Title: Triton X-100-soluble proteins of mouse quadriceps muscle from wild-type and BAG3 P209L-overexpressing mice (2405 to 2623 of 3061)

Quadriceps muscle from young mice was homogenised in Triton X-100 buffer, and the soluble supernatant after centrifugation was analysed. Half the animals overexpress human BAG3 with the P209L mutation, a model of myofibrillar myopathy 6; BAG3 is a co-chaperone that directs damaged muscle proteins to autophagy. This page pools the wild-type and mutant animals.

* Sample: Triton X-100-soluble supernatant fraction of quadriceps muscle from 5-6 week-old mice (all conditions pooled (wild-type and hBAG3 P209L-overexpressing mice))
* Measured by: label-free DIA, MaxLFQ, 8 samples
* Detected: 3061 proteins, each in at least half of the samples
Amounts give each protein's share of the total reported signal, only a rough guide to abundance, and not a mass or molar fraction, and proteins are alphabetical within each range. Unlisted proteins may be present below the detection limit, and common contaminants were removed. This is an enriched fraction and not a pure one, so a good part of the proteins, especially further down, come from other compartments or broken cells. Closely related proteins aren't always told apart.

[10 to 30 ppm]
ABC-type organic anion transporter ABCA8B (Abca8b): known location: cell membrane and basolateral cell membrane; Lysophosphatidylserine lipase ABHD12 (Abhd12): known location: endoplasmic reticulum and mitochondrion; Golgi resident protein GCP60 (Acbd3): known location: Golgi and mitochondrion; Peroxisomal acyl-coenzyme A oxidase 3 (Acox3): known location: peroxisome; Disintegrin and metalloproteinase domain-containing protein 10 (Adam10): known location: cell membrane and Golgi; Adenylate cyclase type 9 (Adcy9): known location: cell membrane; Adhesion G protein-coupled receptor E5 (Adgre5): known location: cell membrane and secreted; Proteasomal ubiquitin receptor ADRM1 (Adrm1): known location: cytoplasm and nucleus.
Afadin (Afdn): known location: cell junction and adherens junction; AFG1-like ATPase (Afg1l): known location: mitochondrion; 4-trimethylaminobutyraldehyde dehydrogenase (Aldh9a1): known location: cytoplasm and cytosol; Rho GTPase-activating protein 10 (Arhgap10): known location: cytoplasm and perinuclear region; Armadillo repeat-containing protein 6 (Armc6); Arginyl-tRNA--protein transferase 1 (Ate1): known location: nucleus and cytoplasm; V-type proton ATPase subunit C 1 (Atp6v1c1): known location: cytoplasmic vesicle and secretory vesicle; V-type proton ATPase subunit D (Atp6v1d): known location: membrane and cytoplasmic vesicle.
Ataxin-2 (Atxn2): known location: cytoplasm; UDP-GalNAc:beta-1,3-N-acetylgalactosaminyltransferase 2 (B3galnt2): known location: Golgi and endoplasmic reticulum; BLOC-1-related complex subunit 5 (Borcs5): known location: lysosome; Carbonic anhydrase 14 (Ca14): known location: membrane; Probable cysteine--tRNA ligase, mitochondrial (Cars2): known location: mitochondrion; Mitochondrial potassium channel (Ccdc51): known location: mitochondrion; Scavenger receptor cysteine-rich type 1 protein M130 (Cd163): known location: secreted and cell membrane; Translation initiation factor eIF2 assembly protein (Cdc123): known location: cytoplasm.
Complement factor I (Cfi): known location: secreted and extracellular space; Rab proteins geranylgeranyltransferase component A 1 (Chm): known location: cytoplasm and cytosol; Methylosome subunit pICln (Clns1a): known location: cytoplasm and cytosol; Cytochrome c oxidase assembly factor 6 homolog (Coa6): known location: mitochondrion; Bifunctional coenzyme A synthase (Coasy): known location: cytoplasm and mitochondrion; Procollagen galactosyltransferase 1 (Colgalt1): known location: endoplasmic reticulum; Cartilage oligomeric matrix protein (Comp): known location: secreted and extracellular space; Cleavage and polyadenylation specificity factor subunit 6 (Cpsf6): known location: nucleus and nucleoplasm.
Ketimine reductase mu-crystallin (Crym): known location: cytoplasm; Pro-cathepsin H (Ctsh): known location: lysosome; Procathepsin L (Ctsl): known location: lysosome and apical cell membrane; CUE domain-containing protein 1 (Cuedc1); Drebrin-like protein (Dbnl): known location: cytoplasm and cytoskeleton; Protein DEK (Dek): known location: nucleus; Dihydroorotate dehydrogenase (quinone), mitochondrial (Dhodh): known location: mitochondrion; Diablo IAP-binding mitochondrial protein (Diablo): known location: mitochondrion and cytoplasm.
Disco-interacting protein 2 homolog C (Dip2c); DnaJ homolog subfamily C member 7 (Dnajc7): known location: cytoplasm and nucleus; Deoxyribonuclease-1-like 1 (Dnase1l1): known location: endoplasmic reticulum; 5-hydroxymethyl-dUMP N-hydrolase (Dnph1): known location: cytoplasm and nucleus; D-aminoacyl-tRNA deacylase 1 (Dtd1): known location: nucleus and cytoplasm; Enhancer of mRNA-decapping protein 4 (Edc4): known location: cytoplasm and p-body; Eukaryotic translation elongation factor 1 epsilon-1 (Eef1e1): known location: cytoplasm and nucleus; Selenocysteine-specific elongation factor (Eefsec): known location: cytoplasm and nucleus.
EGF-containing fibulin-like extracellular matrix protein 1 (Efemp1): known location: secreted and extracellular space; Translation initiation factor eIF2B subunit alpha (Eif2b1): known location: cytoplasm and cytosol; Translation initiation factor eIF2B subunit epsilon (Eif2b5): known location: cytoplasm and cytosol; ER membrane protein complex subunit 8 (Emc8): known location: endoplasmic reticulum; Endothelial cell-selective adhesion molecule (Esam): known location: cell junction and adherens junction; Exocyst complex component 7 (Exoc7): known location: cytoplasm and cytosol; Fibulin-2 (Fbln2): known location: secreted and extracellular space; Protein fem-1 homolog A-A (Fem1aa): known location: mitochondrion and cytoplasm.
Dimethylaniline monooxygenase [N-oxide-forming] 2 (Fmo2): known location: microsome membrane and endoplasmic reticulum; Fibronectin (Fn1): known location: secreted and extracellular space; Protein farnesyltransferase subunit beta (Fntb); RNA-binding protein FXR2 (Fxr2): known location: cytoplasm and cytoplasmic ribonucleoprotein granule; FYVE and coiled-coil domain-containing protein 1 (Fyco1): known location: cytoplasmic vesicle and autophagosome; Glucose-6-phosphate 1-dehydrogenase X (G6pdx): known location: cytoplasm and cytosol; Gamma-aminobutyric acid receptor-associated protein-like 2 (Gabarapl2): known location: cytoplasmic vesicle and autophagosome; Galactose mutarotase (Galm): known location: cytoplasm.
GTPase-activating protein and VPS9 domain-containing protein 1 (Gapvd1): known location: membrane and endosome; Guanylate-binding protein 7 (Gbp7): known location: cytoplasmic vesicle membrane; Stalled ribosome sensor GCN1 (Gcn1): known location: cytoplasm; Glutamine--fructose-6-phosphate aminotransferase [isomerizing] 1 (Gfpt1); Golgi-associated plant pathogenesis-related protein 1 (Glipr2): known location: Golgi; Mannose-1-phosphate guanylyltransferase regulatory subunit alpha (Gmppa): known location: cytoplasm; Golgin subfamily A member 4 (Golga4): known location: cytoplasm and Golgi; Histone H1.3 (H1-3): known location: nucleus and chromosome.
H-2 class I histocompatibility antigen, K-B alpha chain (H2-K1): known location: membrane; Host cell factor 1 (Hcfc1): known location: nucleus and cytoplasm; HIG1 domain family member 1A, mitochondrial (Higd1a): known location: mitochondrion; Histamine N-methyltransferase (Hnmt): known location: cytoplasm; Heterogeneous nuclear ribonucleoprotein R (Hnrnpr); Hypoxanthine-guanine phosphoribosyltransferase (Hprt1): known location: cytoplasm; Hsp70-binding protein 1 (Hspbp1); Interferon-induced transmembrane protein 3 (Ifitm3): known location: cell membrane and late endosome membrane.
Inhibitor of nuclear factor kappa-B kinase-interacting protein (Ikbip): known location: endoplasmic reticulum; Interleukin enhancer-binding factor 2 (Ilf2): known location: nucleus and nucleolus; IQ motif and SEC7 domain-containing protein 1 (Iqsec1): known location: cytoplasm and nucleus; Integrin alpha-6 (Itga6): known location: cell membrane; Intersectin-1 (Itsn1): known location: endomembrane system and synapse; Kinesin-like protein KIF1B (Kif1b): known location: cytoplasm and cytoskeleton; Kinesin-like protein KIF2A (Kif2a): known location: cytoplasm and cytoskeleton; Kinesin light chain 2 (Klc2): known location: cytoplasm and cytoskeleton.
Importin subunit alpha-5 (Kpna1): known location: cytoplasm and nucleus; Kinase suppressor of Ras 1 (Ksr1): known location: cytoplasm and membrane; Protein KTI12 homolog (Kti12); Laminin subunit alpha-4 (Lama4): known location: secreted and extracellular space; Hormone-sensitive lipase (Lipe): known location: cell membrane and membrane; Phosphatidate phosphatase LPIN1 (Lpin1): known location: mitochondrion and cytoplasm; Lipoprotein lipase (Lpl): known location: cell membrane and secreted; Luc7-like protein 3 (Luc7l3): known location: nucleus.
Malonyl-CoA-acyl carrier protein transacylase, mitochondrial (Mcat): known location: mitochondrion; Melanoma inhibitory activity protein 2 (Mia2): known location: endoplasmic reticulum; Transport and Golgi organization protein 1 homolog (Mia3): known location: endoplasmic reticulum; Calcium uptake protein 3, mitochondrial (Micu3): known location: mitochondrion; Ubiquitin carboxyl-terminal hydrolase MINDY-1 (Mindy1); Methylmalonic aciduria type A homolog, mitochondrial (Mmaa): known location: mitochondrion and cytoplasm; MOB-like protein phocein (Mob4): known location: cytoplasm and perinuclear region; C-type mannose receptor 2 (Mrc2): known location: membrane.
Large ribosomal subunit protein uL15m (Mrpl15): known location: mitochondrion; Large ribosomal subunit protein uL18m (Mrpl18): known location: mitochondrion; Large ribosomal subunit protein uL22m (Mrpl22): known location: mitochondrion; Large ribosomal subunit protein uL23m (Mrpl23): known location: mitochondrion; Large ribosomal subunit protein mL43 (Mrpl43): known location: mitochondrion; Large ribosomal subunit protein mL46 (Mrpl46): known location: mitochondrion; Large ribosomal subunit protein mL53 (Mrpl53): known location: mitochondrion; Large ribosomal subunit protein mL55 (Mrpl55): known location: mitochondrion.
Large ribosomal subunit protein bL9m (Mrpl9): known location: mitochondrion; Small ribosomal subunit protein uS14m (Mrps14): known location: mitochondrion; Small ribosomal subunit protein uS15m (Mrps15): known location: mitochondrion; Small ribosomal subunit protein uS17m (Mrps17): known location: mitochondrion; Small ribosomal subunit protein mS31 (Mrps31): known location: mitochondrion; Methionine-R-sulfoxide reductase B2, mitochondrial (Msrb2): known location: mitochondrion; Growth/differentiation factor 8 (Mstn): known location: secreted; Bifunctional methylenetetrahydrofolate dehydrogenase/cyclohydrolase, mitochondrial (Mthfd2): known location: mitochondrion.
Translation initiation factor IF-2, mitochondrial (Mtif2): known location: mitochondrion; Mevalonate kinase (Mvk): known location: cytoplasm and peroxisome; Matrix-remodeling-associated protein 7 (Mxra7): known location: membrane; Myeloid-associated differentiation marker (Myadm): known location: membrane; MYG1 exonuclease (Myg1): known location: nucleus and nucleoplasm; Myosin-10 (Myh10): known location: cell projection and lamellipodium; Deubiquitinase MYSM1 (Mysm1): known location: nucleus and cytoplasm; N-acetylated-alpha-linked acidic dipeptidase 2 (Naalad2): known location: cell membrane.
Alpha-N-acetylgalactosaminidase (Naga): known location: lysosome; Neurofilament heavy polypeptide (Nefh): known location: cytoplasm and cytoskeleton; Neurofilament light polypeptide (Nefl): known location: cell projection and axon; Neurofilament medium polypeptide (Nefm): known location: cytoplasm and cytoskeleton; Nuclear factor 1 C-type (Nfic): known location: nucleus; NHL repeat-containing protein 2 (Nhlrc2): known location: cytoplasm and cytosol; Nidogen-2 (Nid2): known location: secreted and extracellular space; NLR family member X1 (Nlrx1): known location: mitochondrion.
Nicotinamide/nicotinic acid mononucleotide adenylyltransferase 3 (Nmnat3): known location: mitochondrion; N-acetylneuraminate lyase (Npl): known location: cytoplasm; Cancer-related nucleoside-triphosphatase homolog (Ntpcr); NudC domain-containing protein 1 (Nudcd1): known location: cytoplasm and nucleus; NudC domain-containing protein 2 (Nudcd2): known location: chromosome and centromere; NudC domain-containing protein 3 (Nudcd3); Uridine diphosphate glucose pyrophosphatase NUDT14 (Nudt14): known location: cytoplasm; Nuclear pore complex protein Nup214 (Nup214): known location: nucleus and nuclear pore complex.
Nuclear pore complex protein Nup93 (Nup93): known location: nucleus and nuclear pore complex; Protein O-GlcNAcase (Oga): known location: cytoplasm and nucleus; Mitochondrial inner membrane protein OXA1L (Oxa1l): known location: mitochondrion; Serine/threonine-protein kinase PAK 2 (Pak2): known location: cytoplasm and nucleus; Inactive phospholipase C-like protein 1 (Plcl1): known location: cytoplasm; Plexin domain-containing protein 2 (Plxdc2): known location: membrane; Polyribonucleotide nucleotidyltransferase 1, mitochondrial (Pnpt1): known location: cytoplasm and mitochondrion; cGMP-dependent protein kinase 1 (Prkg1): known location: cytoplasm.
Major prion protein (Prnp): known location: cell membrane and Golgi; U4/U6 small nuclear ribonucleoprotein Prp31 (Prpf31): known location: nucleus and cajal body; U4/U6 small nuclear ribonucleoprotein Prp4 (Prpf4): known location: nucleus; Pre-mRNA-processing-splicing factor 8 (Prpf8): known location: nucleus; Protein prune homolog 2 (Prune2): known location: cytoplasm; Proteasome activator complex subunit 2 (Psme2); Proteasome activator complex subunit 4 (Psme4): known location: cytoplasm and cytosol; Peroxisomal membrane protein 2 (Pxmp2): known location: peroxisome.
Uncharacterized protein KIAA0930 homolog (Q3UE31); Rab-like protein 6 (Rabl6): known location: nucleus and cytoplasm; Ran GTPase-activating protein 1 (Rangap1): known location: cytoplasm and nucleus; RNA binding motif protein, X-linked-like-1 (Rbmxl1): known location: nucleus; Regulator of chromosome condensation (Rcc1): known location: nucleus and chromosome; RILP-like protein 1 (Rilpl1): known location: cytoplasm and cytosol; Required for meiotic nuclear division protein 1 homolog (Rmnd1): known location: mitochondrion; E3 ubiquitin-protein ligase RNF170 (Rnf170): known location: endoplasmic reticulum.
Rho-associated protein kinase 2 (Rock2): known location: cytoplasm and cell membrane; Replication protein A 14 kDa subunit (Rpa3): known location: nucleus; Ribosomal protein eL22-like 1 (Rpl22l1); RUN and FYVE domain-containing protein 1 (Rufy1): known location: early endosome membrane; Protein S100-A6 (S100a6): known location: nucleus and cytoplasm; SUMO-activating enzyme subunit 1 (Sae1): known location: nucleus; Store-operated calcium entry-associated regulatory factor (Saraf): known location: endoplasmic reticulum; Protein transport protein Sec16A (Sec16a): known location: endoplasmic reticulum and Golgi.
Septin-8 (Septin8): known location: cytoplasm and cytoskeleton; Corticosteroid-binding globulin (Serpina6): known location: secreted; Splicing factor 3A subunit 1 (Sf3a1): known location: nucleus; Splicing factor 3A subunit 3 (Sf3a3): known location: nucleus; Endophilin-A2 (Sh3gl1): known location: cytoplasm and early endosome membrane; Mothers against decapentaplegic homolog 3 (Smad3): known location: cytoplasm and nucleus; SWI/SNF complex subunit SMARCC2 (Smarcc2): known location: nucleus; Gene model 561, (NCBI) (Smim26).
U1 small nuclear ribonucleoprotein 70 kDa (Snrnp70): known location: nucleus and nucleoplasm; SPARC (Sparc): known location: secreted and extracellular space; Serine/arginine repetitive matrix protein 2 (Srrm2): known location: nucleus; Serine and arginine-rich-splicing factor 11 (Srsf11); Serine/arginine-rich splicing factor 6 (Srsf6): known location: nucleus; Syntaxin-16 (Stx16): known location: Golgi; SUN domain-containing protein 2 (Sun2): known location: nucleus and endosome membrane; Small VCP/p97-interacting protein (Svip): known location: membrane and smooth endoplasmic reticulum membrane.
Tubulin-specific chaperone D (Tbcd): known location: cell junction and tight junction; Transcription elongation regulator 1 (Tcerg1): known location: nucleus; Treacle protein (Tcof1): known location: nucleus and nucleolus; Tudor and KH domain-containing protein (Tdrkh): known location: cytoplasm and mitochondrion; Transcription elongation factor, mitochondrial (Tefm): known location: mitochondrion; Complex I assembly factor TIMMDC1, mitochondrial (Timmdc1): known location: mitochondrion; Triokinase/FMN cyclase (Tkfc); Transmembrane p24-trafficking protein 7 (Tmed7).
Putative divalent cation/proton antiporter TMEM165 (Tmem165): known location: Golgi; Transmembrane protein 177 (Tmem177): known location: mitochondrion; Transmembrane and ubiquitin-like domain-containing protein 1 (Tmub1): known location: membrane and postsynaptic cell membrane; Tensin-2 (Tns2): known location: cell junction and focal adhesion; Tenascin XB (Tnxb); TraB domain-containing protein (Trabd); Trafficking protein particle complex subunit 12 (Trappc12): known location: endoplasmic reticulum and nucleus; Twinfilin-1 (Twf1): known location: cytoplasm and cytoskeleton.
Thioredoxin reductase 2, mitochondrial (Txnrd2): known location: mitochondrion; E3 ubiquitin-protein ligase UBR3 (Ubr3): known location: membrane; UBX domain-containing protein 6 (Ubxn6): known location: cytoplasm and cytosol; UDP-glucose 6-dehydrogenase (Ugdh); Ubiquitin carboxyl-terminal hydrolase 13 (Usp13): known location: cytoplasm; Intermembrane lipid transfer protein VPS13A (Vps13a): known location: mitochondrion and endoplasmic reticulum; Intermembrane lipid transfer protein VPS13C (Vps13c): known location: mitochondrion and lipid droplet; Vesicle transport through interaction with t-SNAREs homolog 1B (Vti1b): known location: early endosome membrane and late endosome membrane.
Actin-binding protein WASF2 (Wasf2): known location: cytoplasm and cytoskeleton; WD repeat, SAM and U-box domain-containing protein 1 (Wdsub1); X-ray repair cross-complementing protein 5 (Xrcc5): known location: nucleus and nucleolus.